# Triticum aestivum glutathione transferase (LOC123190330)

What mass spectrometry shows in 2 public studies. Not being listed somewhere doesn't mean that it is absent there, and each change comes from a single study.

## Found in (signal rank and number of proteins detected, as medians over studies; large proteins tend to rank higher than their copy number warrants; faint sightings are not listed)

• root  #130 of 6100 (1 study)
• wheat flour  #400 of 1900 (1 study)
• sourdough (microbial community with Triticum aestivum)  #1100 of 2500 (1 study)